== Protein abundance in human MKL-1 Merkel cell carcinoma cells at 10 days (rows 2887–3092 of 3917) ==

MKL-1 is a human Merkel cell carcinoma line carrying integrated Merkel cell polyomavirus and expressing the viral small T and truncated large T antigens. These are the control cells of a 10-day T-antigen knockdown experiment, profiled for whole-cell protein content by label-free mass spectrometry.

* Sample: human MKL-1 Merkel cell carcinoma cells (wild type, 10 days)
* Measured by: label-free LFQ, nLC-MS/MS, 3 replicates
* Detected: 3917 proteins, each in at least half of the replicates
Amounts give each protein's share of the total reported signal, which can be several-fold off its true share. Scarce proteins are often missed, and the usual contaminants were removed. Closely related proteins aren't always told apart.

2887. TM9SF1 [O15321]; 19 ppm
2888. MAD2L1 [Q13257]; 19 ppm
2889. CHMP4A [Q9BY43]; 19 ppm
2890. NECAP1 [Q8NC96]; 19 ppm
2891. ROCK1 [Q13464]; 19 ppm
2892. ATOH1 [Q92858]; 19 ppm
2893. CAMK2G [Q13555]; 19 ppm, seen in 2 of 3
2894. HSD17B7 [P56937]; 19 ppm
2895. SETD1A [O15047]; 19 ppm
2896. GAMT [Q14353]; 19 ppm
2897. PICALM [Q13492]; 19 ppm
2898. AHCTF1 [Q8WYP5]; 19 ppm
2899. VAMP2 [P63027]; 19 ppm
2900. NMD3 [Q96D46]; 19 ppm
2901. HS2ST1 [Q7LGA3]; 18 ppm
2902. ATXN7L3B [Q96GX2]; 18 ppm
2903. SUGP1 [Q8IWZ8]; 18 ppm
2904. PURA [Q00577]; 18 ppm
2905. TOMM6 [Q96B49]; 18 ppm
2906. ELAPOR2 [A8MWY0]; 18 ppm
2907. AKAP17A [Q02040]; 18 ppm
2908. STRN4 [Q9NRL3]; 18 ppm
2909. RRM2B [Q7LG56]; 18 ppm
2910. NEMF [O60524]; 18 ppm
2911. NPC2 [P61916]; 18 ppm
2912. NARS2 [Q96I59]; 18 ppm
2913. SEC62 [Q99442]; 18 ppm
2914. HDAC4 [P56524]; 18 ppm, seen in 2 of 3
2915. PIK3R4 [Q99570]; 18 ppm
2916. TOX4 [O94842]; 18 ppm
2917. LRRC41 [Q15345]; 18 ppm
2918. ELAVL3 [Q14576]; 18 ppm
2919. CAPN7 [Q9Y6W3]; 18 ppm, seen in 2 of 3
2920. SLTM [Q9NWH9]; 18 ppm
2921. NFIC [P08651]; 18 ppm
2922. GCFC2 [P16383]; 18 ppm
2923. GTF2A1 [P52655]; 18 ppm, seen in 2 of 3
2924. MMTAG2 [Q9BU76]; 18 ppm
2925. SDHD [O14521]; 18 ppm, seen in 2 of 3
2926. RSBN1L [Q6PCB5]; 18 ppm
2927. NDUFB1 [O75438]; 18 ppm
2928. GSK3A [P49840]; 18 ppm
2929. CHMP1A [Q9HD42]; 18 ppm, seen in 2 of 3
2930. TRAPPC5 [Q8IUR0]; 18 ppm
2931. TXNDC9 [O14530]; 18 ppm
2932. VPS13A [Q96RL7]; 18 ppm
2933. VPS26C [O14972]; 18 ppm
2934. MLLT11 [Q13015]; 18 ppm, seen in 2 of 3
2935. DCAF13 [Q9NV06]; 18 ppm
2936. SNAP91 [O60641]; 18 ppm
2937. PRUNE2 [Q8WUY3]; 18 ppm
2938. SCLY [Q96I15]; 18 ppm
2939. NFATC2IP [Q8NCF5]; 18 ppm
2940. CIAO2A [Q9H5X1]; 18 ppm
2941. RABEP1 [Q15276]; 18 ppm
2942. PARG [Q86W56]; 18 ppm
2943. KYAT1 [Q16773]; 18 ppm
2944. TOP3B [O95985]; 18 ppm
2945. SMG8 [Q8ND04]; 18 ppm
2946. GNE [Q9Y223]; 18 ppm
2947. GCC2 [Q8IWJ2]; 18 ppm
2948. MED14 [O60244]; 18 ppm
2949. NHLRC2 [Q8NBF2]; 18 ppm
2950. MYL6B [P14649]; 18 ppm
2951. ELP2 [Q6IA86]; 18 ppm
2952. MAPK14 [Q16539]; 18 ppm
2953. LRRFIP1 [Q32MZ4]; 18 ppm
2954. UXT [Q9UBK9]; 18 ppm
2955. DAAM1 [Q9Y4D1]; 18 ppm
2956. SORT1 [Q99523]; 18 ppm
2957. CTR9 [Q6PD62]; 17 ppm
2958. RAP2B [P61225]; 17 ppm
2959. MAIP1 [Q8WWC4]; 17 ppm
2960. TESC [Q96BS2]; 17 ppm
2961. UST [Q9Y2C2]; 17 ppm
2962. PRKAG1 [P54619]; 17 ppm
2963. SLC8A2 [Q9UPR5]; 17 ppm
2964. ABR [Q12979]; 17 ppm
2965. SMAP [O00193]; 17 ppm
2966. KRR1 [Q13601]; 17 ppm
2967. TMEM30A [Q9NV96]; 17 ppm, seen in 2 of 3
2968. PHIP [Q8WWQ0]; 17 ppm
2969. GET4 [Q7L5D6]; 17 ppm
2970. C8orf82 [Q6P1X6]; 17 ppm
2971. TIMM10 [P62072]; 17 ppm
2972. INTS10 [Q9NVR2]; 17 ppm
2973. CNPY1 [Q3B7I2]; 17 ppm
2974. PAXIP1 [Q6ZW49]; 17 ppm
2975. HAUS5 [O94927]; 17 ppm
2976. GOLGA5 [Q8TBA6]; 17 ppm
2977. HMG20B [Q9P0W2]; 17 ppm, seen in 2 of 3
2978. RSRC2 [Q7L4I2]; 17 ppm
2979. CTNNA2 [P26232]; 17 ppm, seen in 2 of 3
2980. RLIG1 [Q8N999]; 17 ppm
2981. TMEM126A [Q9H061]; 17 ppm
2982. TACO1 [Q9BSH4]; 17 ppm
2983. MPHOSPH8 [Q99549]; 17 ppm
2984. PACS1 [Q6VY07]; 17 ppm
2985. NDUFAF4 [Q9P032]; 17 ppm
2986. CNTN2 [Q02246]; 17 ppm
2987. LSM12 [Q3MHD2]; 17 ppm
2988. ARL2BP [Q9Y2Y0]; 17 ppm
2989. SMNDC1 [O75940]; 17 ppm
2990. UBE2E1 [P51965]; 17 ppm
2991. YIPF4 [Q9BSR8]; 17 ppm, seen in 2 of 3
2992. DHX8 [Q14562]; 17 ppm
2993. DIMT1 [Q9UNQ2]; 17 ppm
2994. PIAS1 [O75925]; 17 ppm
2995. ABHD16A [O95870]; 17 ppm
2996. DERPC [P0CG12]; 17 ppm
2997. RAB2B [Q8WUD1]; 17 ppm
2998. THUMPD3 [Q9BV44]; 17 ppm
2999. POLR3B [Q9NW08]; 17 ppm
3000. CBX4 [O00257]; 17 ppm
3001. AFG2A [Q8NB90]; 17 ppm
3002. MRPL49 [Q13405]; 17 ppm
3003. MFGE8 [Q08431]; 17 ppm
3004. ELOA [Q14241]; 17 ppm
3005. CNOT2 [Q9NZN8]; 17 ppm
3006. REPS1 [Q96D71]; 16 ppm
3007. SAMD1 [Q6SPF0]; 16 ppm
3008. C17orf75 [Q9HAS0]; 16 ppm
3009. GGA1 [Q9UJY5]; 16 ppm
3010. TOM1 [O60784]; 16 ppm
3011. SIRT5 [Q9NXA8]; 16 ppm
3012. NUB1 [Q9Y5A7]; 16 ppm
3013. DMXL2 [Q8TDJ6]; 16 ppm
3014. SNX4 [O95219]; 16 ppm
3015. CASZ1 [Q86V15]; 16 ppm
3016. TIMM8B [Q9Y5J9]; 16 ppm
3017. NAGLU [P54802]; 16 ppm, seen in 2 of 3
3018. CLUH [O75153]; 16 ppm, seen in 2 of 3
3019. SYTL1 [Q8IYJ3]; 16 ppm
3020. RP2 [O75695]; 16 ppm
3021. MRPL19 [P49406]; 16 ppm
3022. STX12 [Q86Y82]; 16 ppm
3023. TUBGCP4 [Q9UGJ1]; 16 ppm
3024. DPP6 [P42658]; 16 ppm
3025. EBF1/EBF3 [Q9UH73]; 16 ppm
3026. GLB1L2 [Q8IW92]; 16 ppm
3027. YJU2 [Q9BW85]; 16 ppm
3028. GPATCH8 [Q9UKJ3]; 16 ppm
3029. ARL6 [Q9H0F7]; 16 ppm, seen in 2 of 3
3030. ABCB6 [Q9NP58]; 16 ppm
3031. FAR1 [Q8WVX9]; 16 ppm
3032. ACAP2 [Q15057]; 16 ppm
3033. PDCL3 [Q9H2J4]; 16 ppm
3034. ASPH [Q12797]; 16 ppm
3035. RIPOR2 [Q9Y4F9]; 16 ppm
3036. TTYH3 [Q9C0H2]; 16 ppm
3037. TRIP11 [Q15643]; 16 ppm
3038. ATP6AP2 [O75787]; 16 ppm
3039. WASF2 [Q9Y6W5]; 16 ppm
3040. COMMD8 [Q9NX08]; 16 ppm
3041. SVIP [Q8NHG7]; 16 ppm
3042. NAXD [Q8IW45]; 16 ppm
3043. AKT1S1 [Q96B36]; 16 ppm
3044. DDX24 [Q9GZR7]; 16 ppm
3045. CDC27 [P30260]; 16 ppm
3046. RRM2 [P31350]; 16 ppm
3047. GOSR2 [O14653]; 16 ppm
3048. ASCC1 [Q8N9N2]; 16 ppm
3049. IRF2BPL [Q9H1B7]; 16 ppm
3050. CDK12 [Q9NYV4]; 16 ppm
3051. DCTN3 [O75935]; 16 ppm
3052. URB2 [Q14146]; 16 ppm
3053. UBR1 [Q8IWV7]; 15 ppm
3054. DAXX [Q9UER7]; 15 ppm
3055. DOP1B [Q9Y3R5]; 15 ppm
3056. RBM15B [Q8NDT2]; 15 ppm
3057. MARK3 [P27448]; 15 ppm
3058. NMRAL1 [Q9HBL8]; 15 ppm
3059. DTD1 [Q8TEA8]; 15 ppm
3060. MED16 [Q9Y2X0]; 15 ppm
3061. TIMM8A [O60220]; 15 ppm
3062. FHL1 [Q13642]; 15 ppm
3063. RAB23 [Q9ULC3]; 15 ppm
3064. UQCC2 [Q9BRT2]; 15 ppm
3065. EXOC8 [Q8IYI6]; 15 ppm
3066. DPYSL4 [O14531]; 15 ppm
3067. PPP1R2B/PPP1R2 [Q6NXS1]; 15 ppm
3068. MMGT1 [Q8N4V1]; 15 ppm, seen in 2 of 3
3069. PPP2R1B [P30154]; 15 ppm
3070. GPR89B/GPR89A [P0CG08]; 15 ppm
3071. CYP20A1 [Q6UW02]; 15 ppm
3072. MED4 [Q9NPJ6]; 15 ppm
3073. VPS16 [Q9H269]; 15 ppm
3074. WDR33 [Q9C0J8]; 15 ppm
3075. KDSR [Q06136]; 15 ppm
3076. RABGEF1 [Q9UJ41]; 15 ppm
3077. DENND4C [Q5VZ89]; 15 ppm
3078. RNF214 [Q8ND24]; 15 ppm
3079. VCPIP1 [Q96JH7]; 15 ppm
3080. COG5 [Q9UP83]; 15 ppm
3081. TBC1D4 [O60343]; 15 ppm
3082. B3GLCT [Q6Y288]; 15 ppm
3083. BOD1L1 [Q8NFC6]; 15 ppm
3084. KHDRBS3 [O75525]; 15 ppm
3085. MORC2 [Q9Y6X9]; 15 ppm
3086. MANBA [O00462]; 15 ppm
3087. SFXN2 [Q96NB2]; 15 ppm
3088. VPS11 [Q9H270]; 15 ppm
3089. CCNK [O75909]; 15 ppm
3090. EXOSC1 [Q9Y3B2]; 15 ppm
3091. TMED1 [Q13445]; 15 ppm
3092. ARHGAP5 [Q13017]; 15 ppm